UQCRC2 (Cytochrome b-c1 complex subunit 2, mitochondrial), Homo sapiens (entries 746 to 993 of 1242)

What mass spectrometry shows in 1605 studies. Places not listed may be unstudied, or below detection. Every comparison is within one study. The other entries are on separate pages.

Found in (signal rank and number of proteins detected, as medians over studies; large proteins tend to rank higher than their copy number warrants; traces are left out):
• endometrial stromal cells  no. 480 of 1300 (1 study)
• iPSC-derived midbrain progenitor cells  no. 1100 of 6700 (1 study)
• HK-2 cells  no. 910 of 4600 (2 studies, 700 to 1100)
• abdominal aorta  no. 330 of 600 (1 study)
• kidney stone  no. 270 of 400 (1 study)
• red blood cells  no. 320 of 550 (1 study)
• stem cell-derived islets  no. 920 of 4700 (1 study)
• NCI-H929 cells  no. 1200 of 8500 (1 study)
• neuroblastoma cells  no. 700 of 2700 (2 studies, 410 to 1000)
• DAOY cells  no. 1000 of 5900 (2 studies, 330 to 1800)
• HPAC cells  no. 670 of 2400 (3 studies, 600 to 970)
• LX-2 cells  no. 1200 of 7300 (2 studies, 900 to 1500)
• RD cells (Homo sapiens with Enterovirus A71)  no. 700 of 2600 (1 study)
• HFFF2 cells  no. 1100 of 6700 (1 study)
• SW1990 cells  no. 1200 of 7000 (1 study)
• sputum  no. 650 of 2200 (2 studies, 590 to 720)
• iPSC-derived cardiomyocyte differentiation culture  no. 920 of 4400 (1 study)
• epithelium overlying fibroblastic foci  no. 700 of 2500 (1 study)
• testicular peritubular cells  no. 710 of 2600 (2 studies, 610 to 800)
• PEER cells  no. 810 of 3400 (1 study)
• vestibular schwannoma  no. 320 of 530 (1 study)
• pancreatic ductal adenocarcinoma cells  no. 530 of 1400 (1 study)
• skeletal muscle organoids  no. 430 of 920 (1 study)
• HEK293T cells (Homo sapiens with Human immunodeficiency virus 2)  no. 400 of 810 (1 study)
• TIG-3 cells  no. 1200 of 6700 (1 study)
• QBI-293 cells  no. 1200 of 7000 (1 study)
• neutrophils  no. 760 of 2900 (5 studies, 270 to 1100)
• MDA-MB-231-LM2 cells  no. 1100 of 5600 (1 study)
• placenta  no. 560 of 1500 (2 studies, 500 to 620)
• MDA-MB-436 cells  no. 580 of 1600 (1 study)
• myotubes  no. 720 of 2500 (3 studies, 220 to 920)
• kidney organoids  no. 890 of 3800 (2 studies, 420 to 1400)
• peripheral nerve  no. 310 of 450 (1 study)
• umbilical cord blood  no. 680 of 2200 (1 study)
• HaCaT cells (Homo sapiens with Human alphaherpesvirus 1)  no. 1100 of 5800 (1 study)
• KGN cells  no. 940 of 4100 (3 studies, 660 to 1000)
• NLF cells  no. 880 of 3600 (1 study)
• hTERT RPE-1 cells  no. 1200 of 7100 (3 studies, 980 to 2100)
• bone marrow mesenchymal stromal cells  no. 1000 of 4800 (2 studies, 1000 to 1100)
• sural nerve  no. 460 of 920 (1 study)
• coronary artery smooth muscle cells  no. 900 of 3600 (2 studies, 690 to 1100)
• Caki-2 cells  no. 860 of 3300 (1 study)
• blood neutrophils  no. 930 of 3800 (9 studies, middle half 860 to 1200)
• HPDE cells  no. 760 of 2500 (1 study)
• myoblasts  no. 780 of 2700 (2 studies, 590 to 970)
• pancreatic cancer cell lines  no. 900 of 3500 (1 study)
• dental pulp  no. 450 of 870 (1 study)
• epidermal keratinocytes  no. 830 of 2900 (3 studies, 260 to 860)
• iPSC-derived neural stem cells (Homo sapiens with Zika virus)  no. 590 of 1500 (1 study)
• coronary artery endothelial cells  no. 970 of 3900 (4 studies, 560 to 1400)
• OPM-2 cells  no. 1400 of 8100 (1 study)
• breast lobules  no. 470 of 900 (1 study)
• lung alveoli  no. 640 of 1700 (1 study)
• SQ20B cells  no. 890 of 3200 (1 study)
• meninges  no. 830 of 2800 (2 studies, 420 to 1200)
• Caki-1 cells  no. 740 of 2200 (3 studies, 710 to 800)
• embryoid bodies  no. 1300 of 7200 (1 study)
• 1BR3-hTERT cells  no. 1400 of 7400 (1 study)
• MRC-5 cells  no. 950 of 3500 (3 studies, 730 to 2100)
• Flp-In 293 cells  no. 1400 of 7700 (1 study)
• ReN-derived astrocytes  no. 780 of 2300 (1 study)
• gastric tumor tissue  no. 630 of 1500 (1 study)
• fibroblasts (Homo sapiens with Murine respirovirus)  no. 1400 of 7300 (1 study)
• LOUCY cells  no. 990 of 3600 (1 study)
• epidermis of skin equivalent  no. 1000 of 3700 (1 study)
• infrarenal aorta  no. 800 of 2300 (1 study)
• 786-O cells  no. 720 of 1900 (2 studies, 540 to 910)
• bone marrow mesenchymal progenitor cells  no. 980 of 3500 (1 study)
• cardiac fibroblasts  no. 950 of 3200 (2 studies, 600 to 1300)
• pancreatic tumor stroma  no. 740 of 1900 (1 study)
• trigeminal ganglion  no. 820 of 2300 (1 study)
• amnion  no. 790 of 2100 (1 study)
• HCC38 cells  no. 530 of 960 (1 study)
• COR-L24 cells  no. 1600 of 8500 (1 study)
• Huh-7 Lunet cells  no. 900 of 2700 (1 study)
• fibroblastic foci  no. 900 of 2700 (1 study)
• HCC827 cells  no. 1200 of 4500 (2 studies, 560 to 1800)
• vertebral bone marrow  no. 480 of 760 (1 study)
• thrombus  no. 730 of 1800 (2 studies, 410 to 1100)
• LN-18 cells  no. 830 of 2300 (1 study)
• skull  no. 1100 of 4200 (2 studies, 980 to 1300)
• carotid atherosclerotic plaque  no. 980 of 3000 (2 studies, 500 to 1500)
• saliva (microbial community with Homo sapiens)  no. 600 of 1100 (1 study)
• ACH-3P cells  no. 910 of 2600 (1 study)
• stratum corneum  no. 1100 of 3500 (1 study)
• T2 cells  no. 1200 of 4700 (1 study)
• OSU-CLL cells  no. 520 of 840 (1 study)
• RC-K8 cells  no. 1600 of 7800 (1 study)
• articular chondrocytes  no. 1500 of 7200 (1 study)
• CFPAC-1 cells  no. 840 of 2200 (2 studies, 730 to 960)
• bone marrow stromal cells  no. 980 of 2800 (2 studies, 920 to 1000)
• uterine fluid  no. 920 of 2400 (1 study)
• pleura  no. 1400 of 5500 (1 study)
• aortic valve  no. 1200 of 3800 (1 study)
• HD-MB03 cells  no. 1200 of 4300 (2 studies, 1000 to 1400)
• lung airway cells  no. 730 of 1500 (1 study)
• gastric tumor tissue immune cells  no. 770 of 1600 (1 study)
• tear fluid  no. 1100 of 3200 (2 studies)
• intervertebral disc  no. 720 of 1400 (1 study)
• triple-negative breast cancer cells  no. 930 of 2300 (1 study)
• blood  no. 1100 of 3400 (1 study)
• VL-17A cells  no. 1500 of 6100 (1 study)
• SGBS preadipocytes  no. 1000 of 2600 (1 study)
• mammary gland  no. 620 of 950 (1 study)
• HEL cells  no. 1500 of 5500 (1 study)
• mural thrombus  no. 850 of 1700 (1 study)
• HFFF-TERT fibroblasts (Homo sapiens with human cytomegalovirus)  no. 1600 of 5800 (1 study)
• renal proximal tubular epithelial cells  no. 1800 of 7500 (1 study)
• EGI-1 cells  no. 1600 of 5800 (1 study)
• glomeruli  no. 850 of 1600 (3 studies, 540 to 1500)
• saliva  no. 740 of 1200 (1 study)
• differentiated SH-SY5Y cells  no. 790 of 1300 (1 study)
• gastric tumor stroma  no. 860 of 1500 (1 study)
• HCT-15 cells  no. 1700 of 5900 (2 studies, 740 to 2600)
• NP/inner annulus fibrosus  no. 690 of 990 (1 study)
• HMEC-1 cells  no. 1300 of 3300 (1 study)
• renal proximal tubular epithelial cells (Homo sapiens with BK polyomavirus)  no. 1900 of 7500 (1 study)
• epiretinal membrane  no. 750 of 1200 (1 study)
• aortic smooth muscle cells  no. 1600 of 5300 (1 study)
• AGS cells  no. 1700 of 5300 (3 studies, 1300 to 1700)
• urothelial cells (Homo sapiens with BK polyomavirus)  no. 2000 of 7500 (1 study)
• mature scar  no. 880 of 1400 (1 study)
• urothelial cells  no. 2100 of 7500 (1 study)
• alveoli  no. 920 of 1400 (1 study)
• pheochromocytoma cells  no. 1500 of 3600 (1 study)
• BJ fibroblasts  no. 1300 of 2500 (1 study)
• outer annulus fibrosus  no. 980 of 1500 (1 study)
• HCA2 fibroblasts  no. 1100 of 2000 (1 study)
• urine  no. 1200 of 2300 (1 study)
• choroid plexus organoids  no. 2100 of 6300 (1 study)
• dental plaque (microbial community with Homo sapiens)  no. 1400 of 2500 (1 study)
• spleen  no. 1600 of 3200 (1 study)
• H1792 cells  no. 1500 of 2900 (1 study)
• BeWo b30 cells  no. 1800 of 4000 (1 study)
• pancreatic stroma  no. 1400 of 2000 (1 study)
• premotor cortex  no. 2000 of 3700 (1 study)
• gingival crevicular fluid (Homo sapiens with microbial community)  no. 1700 of 2500 (1 study)
• lymphoma cell lines  no. 3800 of 9100 (1 study)
• LM2 cells  no. 3600 of 7400 (1 study)

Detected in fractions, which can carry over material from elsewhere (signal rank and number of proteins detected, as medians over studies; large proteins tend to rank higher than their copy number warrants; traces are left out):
• T47D cells, mitochondria  no. 18 of 2100 (1 study)
• U2OS cells, mitochondrial membranes  no. 24 of 3600 (1 study)
• HCT116 cells, mitochondria  no. 18 of 1900 (2 studies, 8 to 27)
• MCF-12F cells, mitochondria  no. 21 of 2100 (1 study)
• retina, RIPA buffer extract  no. 40 of 4600 (1 study)
• myeloma plasma cells, cell surface  no. 29 of 2000 (1 study)
• kidney tubulointerstitium, cellular fraction  no. 29 of 2000 (1 study)
• MDA-MB-231 cells, mitochondria  no. 31 of 2100 (1 study)
• induced pluripotent stem cells, mitochondria-enriched membranes  no. 40 of 3300 (1 study)
• U2OS cells, mitochondria-enriched membranes  no. 44 of 3900 (1 study)
• angular gyrus, Sarkosyl-soluble fraction  no. 46 of 4000 (1 study)
• K562 cells, mitochondria  no. 42 of 3100 (1 study)
• skeletal muscle, mitochondria-enriched fraction  no. 25 of 1100 (1 study)
• SK-N-AS cells, plasma membrane  no. 51 of 4400 (1 study)
• angular gyrus, sarkosyl-insoluble fraction  no. 71 of 7500 (1 study)
• RPMI 8226 cells, cell surface  no. 45 of 2900 (2 studies, 37 to 53)
• brain white matter, myelin  no. 57 of 4600 (1 study)
• HEK293T cells, mitochondria  no. 45 of 2800 (3 studies, 31 to 220)
• neuroblastoma xenograft, plasma membrane  no. 60 of 4300 (1 study)
• SH-SY5Y cells, mitochondria  no. 50 of 3000 (1 study)
• fibroblasts, mitochondria  no. 49 of 2300 (1 study)
• lung adenocarcinoma cell lines, membranes  no. 48 of 2200 (1 study)
• L363 cells, cell surface  no. 57 of 3000 (1 study)
• MCF7 cells, membrane and organelle fraction  no. 45 of 1800 (1 study)
• glomerulus, cellular fraction  no. 53 of 2300 (1 study)
• BV-173 cells, cell surface  no. 66 of 2500 (1 study)
• skin, amyloid fibril extract  no. 57 of 1900 (1 study)
• SK-BR-3 cells, membranes  no. 66 of 2500 (1 study)
• HAP1 cells, mitochondria  no. 70 of 2700 (1 study)
• BEL-1 cells, cell surface  no. 70 of 2300 (1 study)
• ARH-77 cells, cell surface  no. 79 of 2500 (1 study)
• HEK293 cells, mitochondria  no. 87 of 2900 (7 studies, 17 to 540)
• Kelly cells, plasma membrane  no. 94 of 3400 (1 study)
• EBV B lymphoblastoid cells, cell surface  no. 87 of 2700 (1 study)
• RS4;11 cells, cell surface  no. 87 of 2600 (1 study)
• cerebral cortex, synaptoneurosomes  no. 120 of 5400 (1 study)
• SK-N-BE(2)-C cells, plasma membrane  no. 120 of 4900 (1 study)
• U2OS cells, mitochondria  no. 78 of 2100 (1 study)
• umbilical vein endothelial cells, mitochondria  no. 95 of 2900 (1 study)
• PNT2 cells, membranes  no. 97 of 3000 (1 study)
• fetal cortex cerebroids, soluble ECM fraction  no. 96 of 2800 (1 study)
• IMR-5 cells, plasma membrane  no. 120 of 4500 (1 study)
• SHEP21N cells, membranes  no. 100 of 3200 (1 study)
• KOPN-8 cells, cell surface  no. 87 of 2100 (1 study)
• CD138+ myeloma plasma cells, cell surface  no. 43 of 510 (1 study)
• Caco-2 cells, membranes  no. 100 of 2600 (1 study)
• pancreatic stellate cells, cell surface  no. 84 of 1800 (1 study)
• brain, extracellular matrix  no. 71 of 1200 (1 study)
• K562 cells, mitochondria insoluble fraction  no. 110 of 2700 (1 study)
• spinal cord, synaptoneurosomes  no. 160 of 5500 (1 study)
• substantia nigra, synaptosomes  no. 73 of 1100 (1 study)
• IMR-90 cells, soluble fraction  no. 190 of 7100 (1 study)
• metastatic melanoma tissue, extracellular vesicles  no. 180 of 6000 (1 study)
• middle frontal gyrus, membranes  no. 94 of 1700 (1 study)
• retinal pigment epithelium, mitochondria-enriched fraction  no. 150 of 4100 (1 study)
• MIA PaCa-2 cells, cell surface  no. 88 of 1300 (1 study)
• SEM cells, cell surface  no. 120 of 2400 (1 study)
• HCT116 cells, membranes  no. 140 of 3100 (2 studies, 94 to 180)
• liver, low-speed pellet  no. 150 of 3600 (1 study)
• cerebral cortex, insoluble fraction  no. 88 of 1200 (1 study)
• fibroblasts, mitochondria-enriched membranes  no. 140 of 3100 (1 study)
• NCI-H358 tumoroids, extracellular matrix extract  no. 130 of 2500 (1 study)
• SUP-B15 cells, cell surface  no. 130 of 2300 (1 study)
• liver, microsomes  no. 170 of 3800 (1 study)
• pancreatic cancer cell lines, nucleus  no. 150 of 2800 (1 study)
• SH-SY5Y cells, cell surface  no. 140 of 2300 (1 study)
• HEK293F cells, microsomes  no. 170 of 3500 (1 study)
• cerebral cortex, microvessels  no. 230 of 6100 (1 study)
• TOM-1 cells, cell surface  no. 150 of 2300 (1 study)
• kidney tubulointerstitium, extracellular matrix-enriched fraction  no. 130 of 1500 (1 study)
• iPSC-derived motor neurons, synaptosomes  no. 190 of 3300 (1 study)
• adipocytes, mitochondria  no. 150 of 2000 (1 study)
• IMR-90 cells, insoluble fraction  no. 290 of 7300 (1 study)
• HepG2 cells, mitochondria  no. 140 of 1700 (1 study)
• 16HBE14o- cells, microvesicles  no. 210 of 3800 (1 study)
• REH cells, cell surface  no. 160 of 2300 (1 study)
• substantia nigra pars compacta, neuromelanin granules  no. 120 of 1200 (1 study)
• HEK293T cells, gel filtration complex fractions  no. 140 of 1500 (1 study)
• AMO-1 cells, cell surface  no. 180 of 2600 (3 studies, 95 to 230)
• MOLM-13 cells, mitochondria  no. 170 of 2100 (1 study)
• melanoma cells, 40S ribosomal subunits  no. 80 of 460 (1 study)
• dermal fibroblasts, extracellular matrix  no. 140 of 1400 (1 study)
• K562 cells, lysosomes  no. 240 of 3700 (1 study)
• kidney organoids, cellular fraction  no. 250 of 4100 (1 study)
• K562 cells, mitochondria soluble fraction  no. 180 of 2200 (1 study)
• NCCIT cells, membranes  no. 230 of 3400 (1 study)
• RPE1 cells, chromatin  no. 270 of 4600 (1 study)
• gastric mucus, mucus  no. 130 of 970 (1 study)
• activated naive B cells, membranes  no. 70 of 290 (1 study)
• PANC-1 cells, cell surface  no. 160 of 1400 (1 study)
• glioblastoma cells, mitochondria-associated membranes  no. 360 of 7500 (1 study)
• kidney organoids, extracellular matrix  no. 270 of 3500 (1 study)
• parietal cortex, extracellular matrix  no. 110 of 590 (1 study)
• spinal cord, insoluble fraction  no. 120 of 690 (1 study)
• K562 cells, NP-40-soluble fraction  no. 340 of 5400 (1 study)
• lung, insoluble fraction  no. 170 of 1400 (1 study)
• trophectoderm stem cells, nanovesicles  no. 210 of 2100 (1 study)
• A549 cells, nucleus  no. 180 of 1500 (1 study)
• pancreatic cancer cell lines, cell surface  no. 280 of 3600 (1 study)
• umbilical vein endothelial cells, mitochondria (Homo sapiens with Acinetobacter baumannii)  no. 240 of 2600 (1 study)
• U2OS cells, nucleus  no. 190 of 1600 (1 study)
• HCT116 cells, nucleus  no. 270 of 3100 (4 studies, 94 to 660)
• DOK cells, migrasomes  no. 230 of 2300 (1 study)
• MIA PaCa-2 cells, membranes  no. 250 of 2300 (1 study)
• cerebral cortex, sarkosyl-insoluble fraction  no. 220 of 1800 (1 study)
• NLF cells, plasma membrane  no. 350 of 4300 (1 study)
• HCT116 cells, cytoplasm  no. 280 of 2700 (1 study)
• NCI-H358 cells in decellularized lung scaffold, extracellular matrix extract (Homo sapiens with Rattus norvegicus)  no. 290 of 3000 (1 study)
• engineered vascular tissue, ECM-enriched extract (guanidine)  no. 480 of 7800 (1 study)